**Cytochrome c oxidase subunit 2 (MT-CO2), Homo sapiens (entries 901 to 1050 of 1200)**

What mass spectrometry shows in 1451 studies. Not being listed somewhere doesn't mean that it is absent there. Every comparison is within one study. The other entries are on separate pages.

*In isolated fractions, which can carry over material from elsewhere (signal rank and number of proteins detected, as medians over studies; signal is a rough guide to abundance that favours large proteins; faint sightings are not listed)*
- IMR-90 cells, soluble fraction	#380 of 7100 (1 study)
- HCT116 cells, membranes	#260 of 3100 (2 studies, 210 to 310)
- blood plasma, extracellular vesicles	#240 of 2700 (2 studies, 130 to 360)
- NCCIT cells, membranes	#280 of 3400 (1 study)
- iPSC-derived cardiac fibroblast matrix, decellularized extracellular matrix	#370 of 5700 (1 study)
- SUP-B15 cells, cell surface	#240 of 2300 (1 study)
- trophectoderm stem cells, nanovesicles	#240 of 2100 (1 study)
- B-ALL cell lines, cell surface	#150 of 750 (1 study)
- SUM159PT cells, lipid droplets	#140 of 620 (1 study)
- MRC-5 cells, membranes	#300 of 2800 (1 study)
- pancreatic cancer cell lines, nucleus	#300 of 2800 (1 study)
- glioblastoma cells, mitochondria-associated membranes	#510 of 7500 (1 study)
- Caco-2 cells, membranes	#310 of 2600 (1 study)
- brain microvascular endothelial cells, extracellular vesicles	#320 of 2900 (1 study)
- HEK293 cells, soluble fraction	#400 of 4300 (1 study)
- liver, RIPA-soluble fraction	#290 of 2200 (1 study)
- spinal cord, synaptoneurosomes	#490 of 5500 (1 study)
- REH cells, cell surface	#320 of 2300 (1 study)
- HEK293 cells, polysome fractions 9-10	#360 of 2900 (1 study)
- HAP1 cells, mitochondria	#350 of 2700 (1 study)
- angular gyrus, Sarkosyl-soluble fraction	#420 of 4000 (1 study)
- HEK293F cells, cytoplasm	#510 of 5700 (1 study)
- NCI-H358 tumoroids, extracellular matrix extract	#340 of 2500 (1 study)
- SHEP21N cells, membranes	#380 of 3200 (1 study)
- apoptotic bodies, extracellular vesicles	#320 of 2200 (1 study)
- TOM-1 cells, cell surface	#330 of 2300 (1 study)
- SK-N-AS cells, plasma membrane	#460 of 4400 (1 study)
- retinal pigment epithelium, mitochondria-enriched fraction	#450 of 4100 (1 study)
- 16HBE14o- cells, microvesicles (Homo sapiens with Mycobacteroides abscessus)	#480 of 4500 (1 study)
- virions (Human betaherpesvirus 5 with Homo sapiens)	#380 of 2800 (1 study)
- SEM cells, cell surface	#350 of 2400 (1 study)
- C-33 A cells, cytoplasm	#350 of 2300 (1 study)
- ARH-77 cells, cell surface	#370 of 2500 (1 study)
- frontal cortex, extracellular matrix	#220 of 900 (1 study)
- U2OS cells, mitochondria	#340 of 2100 (1 study)
- NB-EBC1 cells, plasma membrane	#530 of 5000 (1 study)
- MOLM-13 cells, mitochondria	#350 of 2100 (1 study)
- adipocytes, mitochondria	#350 of 2000 (1 study)
- HUVEC, extracellular matrix deposit	#330 of 1700 (1 study)
- MCF-7 cells, extracellular vesicles	#360 of 2100 (1 study)
- MDA-MB-231 cells, nucleus	#560 of 4600 (1 study)
- NGP cells, plasma membrane	#620 of 5500 (1 study)
- rhabdomyosarcoma cells, membranes	#560 of 4500 (1 study)
- SH-SY5Y cells, plasma membrane	#570 of 4600 (1 study)
- prefrontal cortex, large extracellular vesicles	#290 of 1100 (1 study)
- adipocytes, extracellular vesicles	#270 of 920 (1 study)
- LAPC-4 cells, extracellular vesicles	#680 of 5600 (1 study)
- neuroblastoma xenograft, plasma membrane	#590 of 4300 (1 study)
- myoblasts, membranes	#500 of 3000 (1 study)
- pancreatic cancer cell lines, cell surface	#550 of 3600 (1 study)
- HEK293 cells, chromatin	#620 of 4500 (1 study)
- liver, RIPA-insoluble fraction	#370 of 1600 (1 study)
- PNT2 cells, membranes	#520 of 3000 (1 study)
- IMR-90 cells, lysosomes	#350 of 1300 (1 study)
- SK-BR-3 cells, membranes	#480 of 2500 (1 study)
- ascites, extracellular vesicles	#540 of 2900 (1 study)
- U2OS cells, chromatin	#600 of 3600 (2 studies, 120 to 1100)
- U2OS cells, nucleus	#490 of 2300 (2 studies, 83 to 900)
- metastatic melanoma tissue, extracellular vesicles	#810 of 6000 (1 study)
- K562 cells, mitochondria soluble fraction	#490 of 2200 (1 study)
- KE-37 cells, centrosomes	#610 of 3000 (1 study)
- H1299 cells, nuclear inclusions	#640 of 3300 (1 study)
- HEK293T cells, FUS droplets	#540 of 2400 (1 study)
- IMR-5 cells, plasma membrane	#760 of 4500 (1 study)
- KOPN-8 cells, cell surface	#530 of 2100 (1 study)
- BEL-1 cells, cell surface	#550 of 2300 (1 study)
- KBM-7 cells, chromatin	#660 of 3200 (1 study)
- virions (Zaire ebolavirus with Homo sapiens)	#680 of 3300 (1 study)
- vascular smooth muscle cells, extracellular vesicles	#810 of 3900 (1 study)
- A549 cells, late endosomes (Homo sapiens with Influenza A virus)	#1100 of 7200 (1 study)
- C91/PL cells, virions (Homo sapiens with Human T-lymphotropic virus 1)	#610 of 2100 (1 study)
- hippocampus, RIPA buffer extract	#880 of 4200 (1 study)
- HEK293T cells, lysosomes	#730 of 2700 (1 study)
- U2OS cells, microtubule-enriched residue	#810 of 2800 (1 study)
- iPSC-derived motor neurons, synaptosomes	#890 of 3300 (1 study)
- fetal cortex cerebroids, soluble ECM fraction	#820 of 2800 (1 study)
- A549 cells, early endosomes (Homo sapiens with Influenza A virus)	#1400 of 7400 (1 study)
- K562 cells, NP-40-soluble fraction	#1200 of 5400 (1 study)
- fibroblasts, organelles	#1500 of 6700 (1 study)
- fibroblasts, organelles (Homo sapiens with Murine respirovirus)	#1700 of 6700 (1 study)
- fibroblasts, nucleus (Homo sapiens with Murine respirovirus)	#1900 of 6600 (1 study)
- fibroblasts, nucleus	#1900 of 6600 (1 study)
- HEK293T cells, microsomes	#1900 of 6400 (1 study)

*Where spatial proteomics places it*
- mitochondrion	U2OS cells, NCI-H1568 cells, NCI-H1975 cells, NCI-H2009 cells, NCI-H727 cells, Flp-In 293 cells, MRC-5 cells, fibroblasts, HFFF2 cells, liver, SGBS adipocytes, iNeurons, iPSC-CMs, CFBE41o- cells, A549 cells

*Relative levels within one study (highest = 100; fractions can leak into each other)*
- biliary tract cancer cell lines 100, upper aerodigestive tract cancer cell lines 60, large intestine cancer cell lines 58, stomach cancer cell lines 57, down to autonomic ganglia cancer cell lines 24
- HCC1419 cells 100, T47D cells 92, MCF7 cells 80, CAL-51 cells 71, down to BT-20 cells 41
- induced pluripotent stem cells 100, neural progenitor cells 28, cortical neurons 26
- hepatocytes 100, Kupffer cells 40, liver sinusoidal endothelial cells 19, hepatic stellate cells 15
- foreskin fibroblasts 100, embryoid bodies 67, induced pluripotent stem cells 37
- BV-173 cells cell surface 100, RS4;11 cells cell surface 51, EBV B lymphoblastoid cells cell surface 49, SUP-B15 cells cell surface 48, down to BEL-1 cells cell surface 14
- HL-60 cells 100, SD-1 cells 85, MOLM-13 cells 79, SIG-M5 cells 74, down to MM6 cells 20
- Kasumi-10 cells 100, COG-LL-402h cells 99, MOLT-13 cells 91, CCRF-HSB-2 cells 89, down to NALL-1 cells 34
- KYSE-270 cells 100, SU.86.86 cells 95, TT cells 76, COR-L24 cells 28
- NUGC cells 100, MKN cells 63, HFE cells 27
- fractions of trophectoderm stem cells: nanovesicles 100, whole 43, extracellular vesicles 16
- CAL-33 cells 100, HEK293T cells 76, Jurkat cells 62, SK-N-AS cells 43
- adipocytes 100, white adipose tissue 70, stromal vascular fraction 48
- HepG2 cells 100, PLC/PRF/5 cells 81, HuH-6 cells 63, SNU-182 cells 63, down to Hep3B cells 16
- MCF7 cells 100, BLM cells 85, NCI-H2030 cells 80, SK-MEL-2 cells 76, down to SK-MEL-147 cells 48
- HPAC cells 100, SW1990 cells 100, AsPC-1 cells 98, Panc 10.05 cells 60, down to MIA PaCa-2 cells 29
- HepG2 cells 100, PLC/PRF/5 cells 81, Huh-6 cells 64, SNU-182 cells 63, down to Hep3B cells 17
- astrocytes membranes 100, GIN28 cells membranes 73, GIN8 cells membranes 54, GIN31 cells membranes 43
- KURAMOCHI cells 100, JHOC-5 cells 92, A2780 cells 86, IGROV1 cells 62, down to NIH:OVCAR-3 cells 40
- bone marrow reticulocytes 100
- fractions of HEK293T cells: whole 100, REEP5-positive ER membrane vesicles 62, microsomes 45
- fractions of HEK293T cells: whole 100, microsomes 45, SEC61b-positive ER membrane vesicles 39
- fractions of MDA-MB-231 cells: motile vesicles 100, blebbisomes 82, large extracellular vesicles 31, small extracellular vesicles 1

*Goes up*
- 6 Gy irradiation (48 h) vs untreated, in PBRM1 knockout cells, in human 1BR3-hTERT immortalized fibroblasts: 1.6-fold (n=2)
- tunicamycin vs untreated, in parental cells, in human A375 melanoma cells: 2.1-fold (n=3, technical repeats)
- 6-thioguanine vs untreated, in parental cells, in human A375 melanoma cells: 2.9-fold (n=3, technical repeats)
- PR8 wild-type influenza A virus infection vs mock, in human A549 cells: 1.5-fold (n=6)
- osteogenic induction for 14 days vs growth medium (day 0), mock control cells, in human ASC/TERT1 adipose-derived mesenchymal stem cells carrying an empty vector: 3.2-fold (n=3)
- adipogenic differentiation (14 days) vs undifferentiated, in human bone marrow-derived mesenchymal stromal cells expanded in culture: 2.1-fold (n=5)
- 20 µM E2 vs untreated, in human BT474 breast cancer cells: 1.8-fold (n=4)
- TWS119 (7 µmol/L) vs DMSO, in chronically stimulated human primary CD8+ T cells expanded in culture: 2.2-fold (n=3)
- conversion into adipocyte-like cells vs non-converted fibroblasts, in normal human dermal fibroblasts cultured in vitro: 1.8-fold (n=6)
- 30 days of differentiation vs undifferentiated stem cells, in human neocortex-derived neuroepithelial stem cell cultures: 2.7-fold (n=3)
- 60 days of differentiation vs undifferentiated stem cells, in human neocortex-derived neuroepithelial stem cell cultures: 3.2-fold (n=3)
- 90 days of differentiation vs undifferentiated stem cells, in human neocortex-derived neuroepithelial stem cell cultures: 2.2-fold (n=3)
- 120 days of differentiation vs undifferentiated stem cells, in human neocortex-derived neuroepithelial stem cell cultures: 2.9-fold (n=2)
- rosiglitazone vs solvent control, in adipocytes differentiated in culture from stromal vascular fraction cells of human subcutaneous adipose tissue: 3.2-fold (n=7)
- embryoid bodies vs iPSCs, in embryoid bodies differentiated from human hi12 iPSCs vs human hi12 induced pluripotent stem cells: 1.8-fold (n=3)
- YRDC knockdown vs control knockdown, both in high threonine medium, in human GSC456 glioblastoma stem cells: 1.9-fold (n=4)
- gefitinib-resistant HCC827/GR vs parental HCC827, in human HCC827 lung adenocarcinoma cells: 1.8-fold (n=3)
- BRG1 knockout after 8 months vs early time point, in human HCT116 colorectal cancer cells: 1.4-fold (n=2)
- AAV5 triple transfection (72 h) vs mock transfection, in human FreeStyle 293-F (HEK293) suspension cells: 1.5-fold (n=3)
- alternative oxidase expression vs none, in COX4I1/COX4I2 knockout cells, in human HEK293 cells: 15-fold (n=3, technical repeats)
- alternative oxidase expression vs none, in COX6B1 knockout cells, in human HEK293 cells: 55-fold (n=3, technical repeats)
- AOX expression in COX6B1 knockout vs COX6B1 knockout, in human HEK293 cells: 65-fold (n=3)
- NDUFS2 knockout vs wild type, in human HEK293T cells: 1.5-fold (n=3)
- PNPLA3-I148M vs wild-type PNPLA3, in human Hep3B hepatoma cells with endogenous PNPLA3 (HiBiT-tagged): 1.3-fold (n=8)
- testosterone, follistatin and myokine cocktail combined vs untreated, in human embryonic stem cell-derived skeletal muscle myotubes (GENEA016 line) differentiated in culture: 1.6-fold (n=3)
- sodium butyrate plus IL-5 (5 days) vs undifferentiated, in human HL-60 clone 15 cells: 1.7-fold (n=4)
- narciclasine (24 h) vs DMSO, in human HMC3 microglial cells: 1.6-fold (n=3)
- Torin2 (24 h) vs DMSO, in human HMC3 microglial cells: 1.8-fold (n=3)
- RSL3 vs vehicle (DMSO), in human HT-1080 fibrosarcoma cells: 1.3-fold (n=3)
- MERS-CoV infection (24 h) vs mock, in human Huh7 hepatoma cells: 1.4-fold (n=3)
- PHLDA1 silencing vs control shRNA, in human IMR-32 neuroblastoma cells stably transduced with shRNA lentivirus: 1.6-fold (n=5)
- replicative senescent vs proliferative, in NP-40-insoluble fraction of human IMR90 lung fibroblasts: 1.7-fold (n=4)
- replicative senescent vs proliferative, both ATP-supplemented, in NP-40-insoluble fraction of human IMR90 lung fibroblasts: 2.2-fold (n=4)
- day 1 vs day 0 of neuronal differentiation, in H9 human embryonic stem cells differentiating into induced neurons by NGN2 induction: 1.5-fold (n=2)
- day 2 vs day 0 of neuronal differentiation, in H9 human embryonic stem cells differentiating into induced neurons by NGN2 induction: 1.6-fold (n=2)
- day 4 vs day 0 of neuronal differentiation, in H9 human embryonic stem cells differentiating into induced neurons by NGN2 induction: 2-fold (n=2)
- day 6 vs day 0 of neuronal differentiation, in H9 human embryonic stem cells differentiating into induced neurons by NGN2 induction: 2.4-fold (n=2); this study has 5 more such comparisons
- day 40 neurons vs undifferentiated iPSCs, in human iPSC-derived NGN2-induced glial-free excitatory neurons (igNeurons) differentiated from iPSCs: 1.9-fold (n=3)
- day 7 of neuronal induction vs undifferentiated iPSCs, in human iPSC-derived cells carrying doxycycline-inducible NGN2, cultured feeder-free: 2.2-fold (n=3)
- day 14 of neuronal induction vs undifferentiated iPSCs, in human iPSC-derived cells carrying doxycycline-inducible NGN2, cultured feeder-free: 2.5-fold (n=3)
- aneurysm tissue without thrombus vs control aorta, in infrarenal abdominal aorta tissue from human adults: 2.8-fold (n=5)
- day 60 vs day 5 of maturation, wild type, in human iPSC-derived cardiomyocytes: 4.3-fold (n=3)
- day 60 vs day 5 of maturation, cTnC D65A mutant, in human iPSC-derived cardiomyocytes: 3.1-fold (n=3)